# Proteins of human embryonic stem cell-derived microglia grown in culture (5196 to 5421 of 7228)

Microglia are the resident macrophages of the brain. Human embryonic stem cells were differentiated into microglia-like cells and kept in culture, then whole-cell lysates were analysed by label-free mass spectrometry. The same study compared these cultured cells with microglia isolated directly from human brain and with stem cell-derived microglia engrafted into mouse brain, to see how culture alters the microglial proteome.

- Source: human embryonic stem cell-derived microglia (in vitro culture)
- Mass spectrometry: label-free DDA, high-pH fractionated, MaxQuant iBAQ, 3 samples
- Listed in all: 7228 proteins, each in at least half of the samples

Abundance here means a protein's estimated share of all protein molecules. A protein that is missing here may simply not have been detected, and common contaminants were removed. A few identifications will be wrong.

- WD repeat-containing protein 41 (WDR41)  3.3 ppm
- Phosphorylase b kinase regulatory subunit alpha, skeletal muscle isoform (PHKA1)  3.3 ppm
- DNA topoisomerase 2-alpha (TOP2A)  3.3 ppm
- Peptidyl-prolyl cis-trans isomerase FKBP9 (FKBP9)  3.3 ppm
- Protein Smaug homolog 2 (SAMD4B)  3.2 ppm
- Elongator complex protein 5 (ELP5)  3.2 ppm
- AarF domain-containing protein kinase 1 (ADCK1)  3.2 ppm
- Probable ATP-dependent RNA helicase DDX10 (DDX10)  3.2 ppm
- Transmembrane protein 135 (TMEM135)  3.2 ppm
- Formin-binding protein 4 (FNBP4)  3.2 ppm
- Calcium uniporter regulatory subunit MCUb, mitochondrial (MCUB)  3.2 ppm
- Complement decay-accelerating factor (CD55)  3.2 ppm
- Histone deacetylase 7 (HDAC7)  3.2 ppm
- Protein phosphatase 1 regulatory subunit 3D (PPP1R3D)  3.2 ppm
- Protein spire homolog 1 (SPIRE1)  3.2 ppm
- Cytochrome c oxidase assembly factor 1 homolog (COA1)  3.2 ppm
- RRP15-like protein (RRP15)  3.2 ppm, found in 2 of 3
- Lysocardiolipin acyltransferase 1 (LCLAT1)  3.2 ppm
- ATPase family AAA domain-containing protein 3B (ATAD3B)  3.2 ppm
- Vacuolar protein sorting-associated protein 72 homolog (VPS72)  3.2 ppm
- 1-phosphatidylinositol 3-phosphate 5-kinase (PIKFYVE)  3.2 ppm
- Integrin beta-7 (ITGB7)  3.2 ppm
- Mitochondrial mRNA pseudouridine synthase RPUSD3 (RPUSD3)  3.2 ppm
- CD109 antigen (CD109)  3.2 ppm
- ER degradation-enhancing alpha-mannosidase-like protein 2 (EDEM2)  3.2 ppm
- Coiled-coil domain-containing protein 97 (CCDC97)  3.2 ppm
- Protein phosphatase Slingshot homolog 1 (SSH1)  3.2 ppm
- 1-acyl-sn-glycerol-3-phosphate acyltransferase epsilon (AGPAT5)  3.2 ppm
- AKT-interacting protein (AKTIP)  3.2 ppm
- E3 ubiquitin-protein ligase TRIM33 (TRIM33)  3.2 ppm
- DNA repair protein complementing XP-C cells (XPC)  3.2 ppm
- Protein SSXT (SS18)  3.2 ppm
- THAP domain-containing protein 11 (THAP11)  3.2 ppm, found in 2 of 3
- Tyrosine-protein kinase Yes (YES1)  3.2 ppm
- Phosphatidylserine decarboxylase proenzyme, mitochondrial (PISD)  3.2 ppm
- Ribonuclease P/MRP protein subunit POP5 (POP5)  3.2 ppm
- Uracil-DNA glycosylase (UNG)  3.2 ppm
- Protein ENL (MLLT1)  3.1 ppm
- Gem-associated protein 6 (GEMIN6)  3.1 ppm, found in 2 of 3
- NADPH-dependent diflavin oxidoreductase 1 (NDOR1)  3.1 ppm
- Integrator complex subunit 13 (INTS13)  3.1 ppm
- Peripheral plasma membrane protein CASK (CASK)  3.1 ppm
- Serine/threonine-protein kinase 3 (STK3)  3.1 ppm
- Tetratricopeptide repeat protein 27 (TTC27)  3.1 ppm
- Splicing factor, arginine/serine-rich 19 (SCAF1)  3.1 ppm
- Condensin complex subunit 3 (NCAPG)  3.1 ppm
- Pseudokinase FAM20A (FAM20A)  3.1 ppm
- Cyclin-H (CCNH)  3.1 ppm
- Golgin subfamily A member 4 (GOLGA4)  3.1 ppm
- Renalase (RNLS)  3.1 ppm
- Adenylate cyclase type 7 (ADCY7)  3.1 ppm
- Serine/threonine-protein kinase DCLK2 (DCLK2)  3.1 ppm, found in 2 of 3
- Integrator complex subunit 5 (INTS5)  3.1 ppm
- SUN domain-containing protein 1 (SUN1)  3.1 ppm
- Checkpoint protein HUS1 (HUS1)  3.1 ppm
- Probable phospholipid-transporting ATPase IIA (ATP9A)  3.1 ppm
- A-kinase anchor protein 11 (AKAP11)  3.1 ppm
- Large ribosomal subunit protein mL52 (MRPL52)  3.1 ppm, found in 2 of 3
- E3 ubiquitin-protein ligase UBR1 (UBR1)  3.1 ppm
- TOM1-like protein 1 (TOM1L1)  3.1 ppm
- Protein Aster-A (GRAMD1A)  3.1 ppm
- Nuclear cap-binding protein subunit 3 (NCBP3)  3.1 ppm
- Pre-mRNA-processing factor 17 (CDC40)  3.1 ppm
- Tetratricopeptide repeat protein 39C (TTC39C)  3.1 ppm
- Anaphase-promoting complex subunit 10 (ANAPC10)  3.1 ppm
- Membrane-bound glycerophospholipid O-acyltransferase 1 (MBOAT1)  3.1 ppm
- G-protein coupled receptor-associated protein LMBRD2 (LMBRD2)  3.1 ppm
- Leukocyte receptor cluster member 8 (LENG8)  3.1 ppm
- Sorting nexin-14 (SNX14)  3.1 ppm
- Kelch-like protein 6 (KLHL6)  3.1 ppm
- Claudin domain-containing protein 1 (CLDND1)  3.1 ppm
- Alpha-ketoglutarate-dependent dioxygenase FTO (FTO)  3.1 ppm
- Insulin-like growth factor-binding protein 2 (IGFBP2)  3.1 ppm
- Three-prime repair exonuclease 1 (TREX1)  3.1 ppm
- General transcription factor 3C polypeptide 2 (GTF3C2)  3.1 ppm
- IQ motif and SEC7 domain-containing protein 1 (IQSEC1)  3.1 ppm
- BCAS3 microtubule associated cell migration factor (BCAS3)  3.1 ppm
- Uncharacterized protein KIAA1143 (KIAA1143)  3.1 ppm
- Translation initiation factor IF-3, mitochondrial (MTIF3)  3.1 ppm
- Solute carrier family 25 member 32 (SLC25A32)  3 ppm
- Syntaxin-2 (STX2)  3 ppm
- Interleukin-27 subunit beta (EBI3)  3 ppm
- Pseudouridylate synthase TRUB1 (TRUB1)  3 ppm
- RCC1 and BTB domain-containing protein 2 (RCBTB2)  3 ppm
- Centrosomal protein 43 (CEP43)  3 ppm
- Glycerol-3-phosphate acyltransferase 4 (GPAT4)  3 ppm
- Ribonuclease P protein subunit p14 (RPP14)  3 ppm
- Nucleoporin NUP42 (NUP42)  3 ppm
- Histone deacetylase 8 (HDAC8)  3 ppm
- Acyloxyacyl hydrolase (AOAH)  3 ppm
- Mth938 domain-containing protein (AAMDC)  3 ppm
- Serine/threonine-protein kinase RIO2 (RIOK2)  3 ppm
- Ras and Rab interactor-like protein (RINL)  3 ppm
- RUN and FYVE domain-containing protein 2 (RUFY2)  3 ppm
- WD repeat-containing protein 74 (WDR74)  3 ppm
- SURP and G-patch domain-containing protein 1 (SUGP1)  3 ppm
- Cytoplasmic dynein 1 intermediate chain 1 (DYNC1I1)  3 ppm
- Target of EGR1 protein 1 (TOE1)  3 ppm
- mRNA-decapping enzyme 1B (DCP1B)  3 ppm
- Solute carrier family 25 member 44 (SLC25A44)  3 ppm
- M-phase-specific PLK1-interacting protein (MPLKIP)  3 ppm
- P2Y purinoceptor 11 (P2RY11)  3 ppm, found in 2 of 3
- GTP-binding protein 10 (GTPBP10)  3 ppm
- Myocyte-specific enhancer factor 2D (MEF2D)  3 ppm
- PDZ domain-containing protein 11 (PDZD11)  3 ppm
- Sarcosine dehydrogenase, mitochondrial (SARDH)  3 ppm
- Retinoic acid receptor RXR-beta (RXRB)  3 ppm
- Phosphatase and actin regulator 2 (PHACTR2)  3 ppm
- Golgin subfamily A member 1 (GOLGA1)  3 ppm
- Mannosyl-oligosaccharide 1,2-alpha-mannosidase IB (MAN1A2)  3 ppm
- MHC class II regulatory factor RFX1 (RFX1)  3 ppm
- Probable ATP-dependent RNA helicase DHX37 (DHX37)  3 ppm
- Negative elongation factor E (NELFE)  3 ppm
- Molybdate-anion transporter (MFSD5)  2.9 ppm
- Rho GTPase-activating protein 5 (ARHGAP5)  2.9 ppm
- B-cell CLL/lymphoma 7 protein family member B (BCL7B/BCL7A)  2.9 ppm, found in 2 of 3
- Attractin (ATRN)  2.9 ppm
- Zinc transporter ZIP10 (SLC39A10)  2.9 ppm
- Zinc finger FYVE domain-containing protein 1 (ZFYVE1)  2.9 ppm
- Amyloid protein-binding protein 2 (APPBP2)  2.9 ppm
- Glutamyl-tRNA(Gln) amidotransferase subunit A, mitochondrial (QRSL1)  2.9 ppm
- Hamartin (TSC1)  2.9 ppm
- Glomulin (GLMN)  2.9 ppm
- DNA mismatch repair protein Msh6 (MSH6)  2.9 ppm
- E3 ubiquitin-protein ligase ZNF598 (ZNF598)  2.9 ppm
- Dimethyladenosine transferase 2, mitochondrial (TFB2M)  2.9 ppm
- Mitofusin-1 (MFN1)  2.9 ppm
- RNA-binding protein Nova-2 (NOVA2)  2.9 ppm, found in 2 of 3
- Thrombospondin-3 (THBS3)  2.9 ppm
- Serine/threonine-protein phosphatase 2A regulatory subunit B'' subunit alpha (PPP2R3A)  2.9 ppm
- M-phase phosphoprotein 6 (MPHOSPH6)  2.9 ppm, found in 2 of 3
- AP-4 complex subunit epsilon-1 (AP4E1)  2.9 ppm
- Histone acetyltransferase KAT8 (KAT8)  2.9 ppm
- Pleckstrin homology domain-containing family A member 1 (PLEKHA1)  2.9 ppm
- E3 ubiquitin-protein ligase ZFP91 (ZFP91)  2.9 ppm
- E3 ubiquitin-protein ligase listerin (LTN1)  2.9 ppm
- Nitric oxide-associated protein 1 (NOA1)  2.9 ppm
- Heat shock 70 kDa protein 4L (HSPA4L)  2.9 ppm
- Integrator complex subunit 4 (INTS4)  2.9 ppm
- DNA polymerase subunit gamma-1 (POLG)  2.9 ppm
- Probable ATP-dependent RNA helicase DDX52 (DDX52)  2.9 ppm
- mRNA (2'-O-methyladenosine-N(6)-)-methyltransferase (PCIF1)  2.9 ppm
- eIF-2-alpha kinase GCN2 (EIF2AK4)  2.9 ppm
- Transient receptor potential cation channel subfamily M member 2 (TRPM2)  2.9 ppm
- Tubulinyl-Tyr carboxypeptidase 1 (VASH1)  2.9 ppm
- Protein Abitram (ABITRAM)  2.9 ppm
- Calcipressin-1 (RCAN1)  2.9 ppm
- Triple functional domain protein (TRIO)  2.9 ppm
- GPI ethanolamine phosphate transferase 1 (PIGN)  2.9 ppm
- Epsin-2 (EPN2)  2.9 ppm
- Thioredoxin-like protein 4B (TXNL4B)  2.9 ppm
- Riboflavin kinase (RFK)  2.9 ppm, found in 2 of 3
- E3 ubiquitin-protein ligase RNF31 (RNF31)  2.9 ppm
- (Lyso)-N-acylphosphatidylethanolamine lipase (ABHD4)  2.9 ppm
- Protein kinase C iota type (PRKCI)  2.8 ppm
- Probable ATP-dependent RNA helicase DDX60 (DDX60)  2.8 ppm
- Carnosine N-methyltransferase (CARNMT1)  2.8 ppm
- Integrator complex subunit 12 (INTS12)  2.8 ppm
- Kelch-like protein 36 (KLHL36)  2.8 ppm
- Myocardin-related transcription factor B (MRTFB)  2.8 ppm
- Palladin (PALLD)  2.8 ppm
- Sp110 nuclear body protein (SP110)  2.8 ppm
- TATA-binding protein-associated factor 172 (BTAF1)  2.8 ppm
- Rho guanine nucleotide exchange factor 11 (ARHGEF11)  2.8 ppm
- E3 ubiquitin-protein ligase RNF130 (RNF130)  2.8 ppm
- Mitogen-activated protein kinase 7 (MAPK7)  2.8 ppm
- Leucine-rich repeat serine/threonine-protein kinase 1 (LRRK1)  2.8 ppm
- Rho-related GTP-binding protein RhoB (RHOB)  2.8 ppm, found in 2 of 3
- E3 ubiquitin-protein ligase UBR2 (UBR2)  2.8 ppm
- Kinase D-interacting substrate of 220 kDa (KIDINS220)  2.8 ppm
- Thrombospondin-1 (THBS1)  2.8 ppm
- GATOR2 complex protein WDR59 (WDR59)  2.8 ppm
- WW domain-containing adapter protein with coiled-coil (WAC)  2.8 ppm
- Exocyst complex component 6B (EXOC6B)  2.8 ppm
- Syntaxin-binding protein 5 (STXBP5)  2.8 ppm
- Myozenin-1 (MYOZ1)  2.8 ppm
- Kelch domain-containing protein 4 (KLHDC4)  2.8 ppm
- Uncharacterized aarF domain-containing protein kinase 5 (ADCK5)  2.8 ppm
- Fatty acyl-CoA reductase 2 (FAR2)  2.8 ppm
- Selenoprotein P (SELENOP)  2.8 ppm
- E3 ubiquitin-protein ligase TRAF7 (TRAF7)  2.8 ppm
- Melanoregulin (MREG)  2.8 ppm, found in 2 of 3
- Alpha-ketoglutarate-dependent dioxygenase alkB homolog 3 (ALKBH3)  2.8 ppm
- Protein-L-isoaspartate O-methyltransferase domain-containing protein 1 (PCMTD1)  2.8 ppm, found in 2 of 3
- Calcium-independent phospholipase A2-gamma (PNPLA8)  2.8 ppm
- Proton-coupled folate transporter (SLC46A1)  2.8 ppm, found in 2 of 3
- ER lumen protein-retaining receptor 2 (KDELR2)  2.8 ppm
- Cyclin-Y-like protein 1 (CCNYL1)  2.8 ppm
- Nuclear receptor coactivator 4 (NCOA4)  2.8 ppm
- Alpha-1,2-mannosyltransferase ALG9 (ALG9)  2.8 ppm
- Bisphosphoglycerate mutase (BPGM)  2.8 ppm, found in 2 of 3
- Cytidine deaminase (CDA)  2.8 ppm
- Protein FAM89A (FAM89A)  2.8 ppm, found in 2 of 3
- Molybdopterin synthase catalytic subunit (MOCS2)  2.8 ppm
- DNA-directed RNA polymerase II subunit RPB4 (POLR2D)  2.8 ppm
- HLA class II histocompatibility antigen, DQ beta 1 chain (HLA-DQB1)  2.8 ppm, found in 2 of 3
- Phospholipase A and acyltransferase 3 (PLAAT3)  2.8 ppm
- Glia-derived nexin (SERPINE2)  2.8 ppm
- RNA-binding protein 5 (RBM5)  2.8 ppm
- Coiled-coil domain-containing protein R3HCC1L (R3HCC1L)  2.8 ppm
- Methionine synthase reductase (MTRR)  2.8 ppm
- NAD-capped RNA hydrolase NUDT12 (NUDT12)  2.8 ppm
- UDP-N-acetylglucosamine transferase subunit ALG13 (ALG13)  2.8 ppm
- F-box only protein 22 (FBXO22)  2.7 ppm
- Phosphorylase b kinase regulatory subunit alpha, liver isoform (PHKA2)  2.7 ppm
- mRNA decay activator protein ZFP36L2 (ZFP36L2)  2.7 ppm
- RNA-binding protein 4B (RBM4B)  2.7 ppm
- Lymphocyte antigen 96 (LY96)  2.7 ppm
- General transcription factor 3C polypeptide 6 (GTF3C6)  2.7 ppm, found in 2 of 3
- Thioredoxin domain-containing protein 15 (TXNDC15)  2.7 ppm
- Phosphofurin acidic cluster sorting protein 2 (PACS2)  2.7 ppm
- Exopolyphosphatase PRUNE1 (PRUNE1)  2.7 ppm
- Forkhead box protein K1 (FOXK1)  2.7 ppm
- Fasciculation and elongation protein zeta-2 (FEZ2)  2.7 ppm
- N-alpha-acetyltransferase 40 (NAA40)  2.7 ppm
- Phosphatidylinositol 4-phosphate 3-kinase C2 domain-containing subunit beta (PIK3C2B)  2.7 ppm
- tRNA endonuclease ANKZF1 (ANKZF1)  2.7 ppm
- Magnesium transporter NIPA1 (NIPA1)  2.7 ppm
- Protein zyg-11 homolog B (ZYG11B)  2.7 ppm
- Nuclear receptor subfamily 4 group A member 3 (NR4A3)  2.7 ppm, found in 2 of 3
- Uveal autoantigen with coiled-coil domains and ankyrin repeats (UACA)  2.7 ppm
- BOS complex subunit NOMO2 (NOMO2/NOMO3)  2.7 ppm
- CREB-regulated transcription coactivator 1 (CRTC1)  2.7 ppm
- NAD(P)H pyrophosphatase NUDT13, mitochondrial (NUDT13)  2.7 ppm, found in 2 of 3
- Pogo transposable element with ZNF domain (POGZ)  2.7 ppm
- Transmembrane protein 163 (TMEM163)  2.7 ppm, found in 2 of 3